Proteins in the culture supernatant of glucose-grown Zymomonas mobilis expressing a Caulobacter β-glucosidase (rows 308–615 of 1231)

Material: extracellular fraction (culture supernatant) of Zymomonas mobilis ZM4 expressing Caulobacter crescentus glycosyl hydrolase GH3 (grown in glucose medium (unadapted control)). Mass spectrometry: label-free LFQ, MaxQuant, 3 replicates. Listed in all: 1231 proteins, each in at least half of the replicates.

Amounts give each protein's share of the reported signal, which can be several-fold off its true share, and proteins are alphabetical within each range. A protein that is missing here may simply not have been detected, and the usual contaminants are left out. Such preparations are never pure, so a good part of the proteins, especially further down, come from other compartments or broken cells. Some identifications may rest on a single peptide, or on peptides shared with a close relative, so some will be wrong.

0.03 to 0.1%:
* argB, Acetylglutamate kinase
* aroA, 3-phosphoshikimate 1-carboxyvinyltransferase
* carA, Carbamoyl phosphate synthase small chain
* glf, Glucose facilitated diffusion protein
* glmS, Glutamine--fructose-6-phosphate aminotransferase [isomerizing]
* infA, Translation initiation factor IF-1
* infC, Translation initiation factor IF-3
* ispG, 4-hydroxy-3-methylbut-2-en-1-yl diphosphate synthase (flavodoxin)
* pheS, Phenylalanine--tRNA ligase alpha subunit
* phoC, Acid phosphatase
* purQ, Phosphoribosylformylglycinamidine synthase subunit PurQ
* pyrG, CTP synthase
* rplT, Large ribosomal subunit protein bL20
* rpmA, Large ribosomal subunit protein bL27
* thrS, Threonine--tRNA ligase
* ZMO0021, 4Fe-4S ferredoxin-type domain-containing protein
* ZMO0061, Histidine acid phosphatase
* ZMO0120, Dihydroorotate dehydrogenase
* ZMO0127, S1/P1 nuclease
* ZMO0142, Pyridoxal phosphate homeostasis protein
* ZMO0153, Probable transcriptional regulatory protein ZMO0153
* ZMO0169, Short-chain dehydrogenase/reductase SDR
* ZMO0176, Transketolase
* ZMO0193
* ZMO0256
* ZMO0257, Two component transcriptional regulator, winged helix family
* ZMO0318, Short-chain dehydrogenase/reductase SDR
* ZMO0344, Peptidase U62 modulator of DNA gyrase
* ZMO0409
* ZMO0423, FeS assembly protein SufB
* ZMO0468
* ZMO0499, Penicillin-binding protein, 1A family
* ZMO0587, Orotidine 5'-phosphate decarboxylase
* ZMO0632
* ZMO0642, Flagellar protein FliL
* ZMO0651, Flagellar hook-associated protein 2
* ZMO0662, Adenylosuccinate lyase
* ZMO0671
* ZMO0739, Antibiotic biosynthesis monooxygenase
* ZMO0748, Cysteine synthase
* ZMO0756, TPR repeat-containing protein
* ZMO0803, Sporulation domain protein
* ZMO0874, Hopanoid biosynthesis associated radical SAM protein HpnH
* ZMO0903
* ZMO0904, beta-galactosidase
* ZMO0920, C-type lysozyme inhibitor domain-containing protein
* ZMO0971, Adenine deaminase
* ZMO0980, Beta sliding clamp
* ZMO1117, Glutamate synthase [NADPH] large chain
* ZMO1133, Carbonic anhydrase
* ZMO1135, Peptidase U62 modulator of DNA gyrase
* ZMO1148
* ZMO1369, Agmatine deiminase
* ZMO1434, LPS-assembly lipoprotein
* ZMO1473, Uncharacterized protein
* ZMO1508
* ZMO1552
* ZMO1557
* ZMO1593, Peptidase M61 domain protein
* ZMO1619, GatB/YqeY domain-containing protein
* ZMO1640
* ZMO1754, Aldehyde Dehydrogenase
* ZMO1758
* ZMO1869, Ribonuclease I-like protein
* ZMO1871
* ZMO1963, Citrate synthase
* ZMO2015, ComF family protein
* ZMOp36x018

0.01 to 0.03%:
* cysS, Cysteine--tRNA ligase
* dapA, 4-hydroxy-tetrahydrodipicolinate synthase
* dapB, 4-hydroxy-tetrahydrodipicolinate reductase
* dapE, Succinyl-diaminopimelate desuccinylase
* ddh, 2-hydroxyacid dehydrogenase homolog
* ddl, D-alanine--D-alanine ligase
* def, Peptide deformylase
* dut, Deoxyuridine 5'-triphosphate nucleotidohydrolase
* efp, Elongation factor P
* folD, Bifunctional protein FolD
* gltX1, Glutamate--tRNA ligase 1
* glyQ, Glycine--tRNA ligase alpha subunit
* hisA, 1-(5-phosphoribosyl)-5-[(5-phosphoribosylamino)methylideneamino] imidazole-4-carboxamide isomerase
* hisE, Phosphoribosyl-ATP pyrophosphatase
* hisG, ATP phosphoribosyltransferase
* hisI, Phosphoribosyl-AMP cyclohydrolase
* hpnC, Hydroxysqualene synthase
* ispH, 4-hydroxy-3-methylbut-2-enyl diphosphate reductase
* leuC, 3-isopropylmalate dehydratase large subunit
* leuD, 3-isopropylmalate dehydratase small subunit
* ligA, DNA ligase
* lysA, Diaminopimelate decarboxylase
* murB, UDP-N-acetylenolpyruvoylglucosamine reductase
* pdhA, Pyruvate dehydrogenase E1 component subunit alpha
* pdhB, Pyruvate dehydrogenase E1 component subunit beta
* pdhC, Dihydrolipoyllysine-residue acetyltransferase component of pyruvate dehydrogenase complex
* pdxA, 4-hydroxythreonine-4-phosphate dehydrogenase
* pdxJ, Pyridoxine 5'-phosphate synthase
* proA, Gamma-glutamyl phosphate reductase
* proB, Glutamate 5-kinase
* purC, Phosphoribosylaminoimidazole-succinocarboxamide synthase
* purD, Phosphoribosylamine--glycine ligase
* pyrB, Aspartate carbamoyltransferase catalytic subunit
* ribH, 6,7-dimethyl-8-ribityllumazine synthase
* rplU, Large ribosomal subunit protein bL21
* rpmI, Large ribosomal subunit protein bL35
* rpoZ, DNA-directed RNA polymerase subunit omega
* rppH, RNA pyrophosphohydrolase
* rsfS, Ribosomal silencing factor RsfS
* secA, Protein translocase subunit SecA
* sucC, Succinate--CoA ligase [ADP-forming] subunit beta
* thrB, Homoserine kinase
* topA, DNA topoisomerase 1
* trmFO, Methylenetetrahydrofolate--tRNA-(uracil-5-)-methyltransferase TrmFO
* trpR, NAD(P)H dehydrogenase (quinone)
* tyrS, Tyrosine--tRNA ligase
* ZMO0068, Sel1 domain protein repeat-containing protein
* ZMO0085, Methyl-accepting chemotaxis sensory transducer
* ZMO0087, Uncharacterized protein
* ZMO0090, Short-chain dehydrogenase/reductase SDR
* ZMO0103, Beta-lactamase
* ZMO0112, PepSY domain-containing protein
* ZMO0122, Uncharacterized protein
* ZMO0125, Cys-tRNA(Pro)/Cys-tRNA(Cys) deacylase
* ZMO0128, TonB-dependent receptor
* ZMO0137, Sel1 domain protein repeat-containing protein
* ZMO0144, L-aspartate oxidase
* ZMO0156, Uncharacterized protein
* ZMO0157, D-isomer specific 2-hydroxyacid dehydrogenase NAD-binding protein
* ZMO0179, fructose-bisphosphate aldolase
* ZMO0183
* ZMO0192, Peptidase M48 Ste24p
* ZMO0200
* ZMO0202, Methyl-accepting chemotaxis sensory transducer
* ZMO0232, RNA methyltransferase, TrmH family, group 3
* ZMO0242, H+transporting two-sector ATPase delta/epsilon subunit
* ZMO0268, Uncharacterized protein
* ZMO0315, C-type lysozyme inhibitor domain-containing protein
* ZMO0325, Beta-barrel assembly complex subunit BamF
* ZMO0327, Sulfurtransferase
* ZMO0329, Inositol-1-monophosphatase
* ZMO0332
* ZMO0348
* ZMO0359, Penicillin-binding protein 2
* ZMO0376
* ZMO0380, Portal protein
* ZMO0390, Uncharacterized protein
* ZMO0400, Uncharacterized protein
* ZMO0407, GcrA cell cycle regulator
* ZMO0410, Hsp33 protein
* ZMO0414, MJ0042 family finger-like protein
* ZMO0425, FeS assembly ATPase SufC
* ZMO0427, Cysteine desulfurase
* ZMO0442, HAD-superfamily hydrolase, subfamily IA, variant 3
* ZMO0443, Ribonucleoside-diphosphate reductase subunit beta
* ZMO0445, SGNH hydrolase-type esterase domain-containing protein
* ZMO0449, Ancillary SecYEG translocon subunit/Cell division coordinator CpoB TPR domain-containing protein
* ZMO0453
* ZMO0474
* ZMO0475, Riboflavin synthase
* ZMO0485, Acyl-CoA dehydrogenase domain protein
* ZMO0490, Oligopeptidase B
* ZMO0491, Peptidase M24
* ZMO0509, Uncharacterized protein
* ZMO0544, Isocitrate dehydrogenase [NADP]
* ZMO0558, Glucose sorbosone dehydrogenase
* ZMO0563, chorismate mutase
* ZMO0567
* ZMO0572, ABC transporter, conserved site
* ZMO0574, DNA 3'-5' helicase
* ZMO0582, tetrahydrofolate synthase
* ZMO0605, Flagellar hook-associated protein 1
* ZMO0627, Uncharacterized protein
* ZMO0656, Phosphoribosyltransferase
* ZMO0669
* ZMO0684, CRISPR-associated protein, Csy3 family
* ZMO0686, Signal transduction protein
* ZMO0692
* ZMO0704, AMP-dependent synthetase and ligase
* ZMO0712
* ZMO0734
* ZMO0743
* ZMO0747, DUF3617 family protein
* ZMO0764, Palmitoyl-protein thioesterase ABHD10, mitochondrial
* ZMO0792, Dihydroorotase
* ZMO0806, Leucyl aminopeptidase
* ZMO0844, Sporulation domain protein
* ZMO0857, Cytoplasmic protein
* ZMO0890
* ZMO0896, PAS domain-containing protein
* ZMO0918, Catalase
* ZMO0935, Glutathione S-transferase domain protein
* ZMO0974, Hopanoid biosynthesis associated protein HpnK
* ZMO0987
* ZMO0989, Heat shock protein Hsp20
* ZMO1007, Uncharacterized protein
* ZMO1039, Ribonucleoside-diphosphate reductase
* ZMO1043, LemA family protein
* ZMO1070
* ZMO1075
* ZMO1097, Thioredoxin
* ZMO1124, Two component, sigma54 specific, transcriptional regulator, Fis family
* ZMO1129, Uncharacterized protein
* ZMO1130, CinA domain protein
* ZMO1139, Acetolactate synthase
* ZMO1142, Thioredoxin reductase
* ZMO1180
* ZMO1200, Sugar-phosphate isomerase, RpiB/LacA/LacB family
* ZMO1223, Malonyl CoA-acyl carrier protein transacylase
* ZMO1228, Dipeptide epimerase
* ZMO1229
* ZMO1275, Threonine dehydratase
* ZMO1285, Glucose-methanol-choline oxidoreductase
* ZMO1299, Capsular polysaccharide biosynthesis protein
* ZMO1300, Uncharacterized protein
* ZMO1303
* ZMO1319, Tetratricopeptide repeat protein
* ZMO1344, Aldo/keto reductase
* ZMO1348
* ZMO1350, Molybdopterin binding domain protein
* ZMO1353, UPF0303 protein ZMO1353
* ZMO1370, N-carbamoylputrescine amidase
* ZMO1373, Uncharacterized protein
* ZMO1374, NAD-dependent epimerase/dehydratase
* ZMO1384
* ZMO1387, Two component transcriptional regulator, winged helix family
* ZMO1396, Uncharacterized protein
* ZMO1400, N-acetyltransferase domain-containing protein
* ZMO1405, Response regulator receiver protein
* ZMO1411
* ZMO1412, Transcriptional regulator, MucR family
* ZMO1415, Scaffold protein Nfu/NifU
* ZMO1417, DEAD/DEAH box helicase domain protein
* ZMO1420
* ZMO1429, RND efflux system, outer membrane lipoprotein, NodT family
* ZMO1430, Efflux transporter, RND family, MFP subunit
* ZMO1436, DUF3576 domain-containing protein
* ZMO1442, Glucosamine inositolphosphorylceramide transferase 1 N-terminal domain-containing protein
* ZMO1444
* ZMO1466, Alpha/beta hydrolase fold protein
* ZMO1468, Uncharacterized protein
* ZMO1470, Transglycosylase domain protein
* ZMO1479, Electron transfer flavoprotein subunit alpha
* ZMO1480, Electron transfer flavoprotein subunit beta
* ZMO1498, Histidine triad (HIT) protein
* ZMO1518, Inositol monophosphatase
* ZMO1522, TonB-dependent receptor
* ZMO1531
* ZMO1542, Single-stranded DNA-binding protein
* ZMO1544, Cobaltochelatase subunit CobS
* ZMO1556, Glutamate--cysteine ligase
* ZMO1570, Formate acetyltransferase
* ZMO1571, Cytochrome bd ubiquinol oxidase subunit I
* ZMO1581, Antibiotic biosynthesis monooxygenase
* ZMO1583
* ZMO1586, Bacterioferritin
* ZMO1602, Acyl-CoA:diacylglycerol acyltransferase
* ZMO1623
* ZMO1652, 2-nitropropane dioxygenase NPD
* ZMO1659
* ZMO1660, Rap1a immunity protein domain-containing protein
* ZMO1673, Aldo/keto reductase
* ZMO1675, Protein-disulfide isomerase-like protein
* ZMO1678, prephenate dehydratase
* ZMO1683, L-asparaginase, type II
* ZMO1684, phosphoserine transaminase
* ZMO1685, D-3-phosphoglycerate dehydrogenase
* ZMO1690, Chaperone DnaJ domain protein
* ZMO1698
* ZMO1705, Thioredoxin domain protein
* ZMO1716, Biopolymer transport protein ExbB
* ZMO1717, TonB family protein
* ZMO1722, S-(hydroxymethyl)glutathione dehydrogenase
* ZMO1727, Aminotransferase
* ZMO1728, Uncharacterized protein
* ZMO1733, Transcriptional regulator, LysR family
* ZMO1740, Glutathione peroxidase
* ZMO1750, Proteinase inhibitor I42 chagasin domain-containing protein
* ZMO1753, ferredoxin--NADP(+) reductase
* ZMO1788, Uncharacterized protein
* ZMO1844, Oxidoreductase domain protein
* ZMO1845, PhnA protein
* ZMO1866, Beta-lactamase domain protein
* ZMO1880, Uncharacterized protein
* ZMO1885, NADH:flavin oxidoreductase/NADH oxidase
* ZMO1898, Sec translocon accessory complex subunit YajC
* ZMO1899
* ZMO1901, Inner membrane protein
* ZMO1909, DUF177 domain-containing protein
* ZMO1913
* ZMO1927, Signal peptide peptidase SppA, 67K type
* ZMO1934, N-6 DNA methylase
* ZMO1958, Uncharacterized protein
* ZMO1993, Alcohol dehydrogenase GroES domain protein
* ZMO2017, Capsule biosynthesis phosphatase
* ZMO2031
* ZMOp32x023
* ZMOp32x024
* ZMOp36x028
* ZMOp36x09x004

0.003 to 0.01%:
* hcp, Hydroxylamine reductase
* secB, Protein-export protein SecB
* ZMO0022, Cysteine-rich domain-containing protein
* ZMO0073, CBS domain containing protein
* ZMO0482, Fructose-1,6-bisphosphatase
* ZMO0703, Acyl-peptide hydrolase
* ZMO0899
* ZMO1009, SapC family protein
* ZMO1221, Uncharacterized protein
* ZMO1969, Sel1 domain protein repeat-containing protein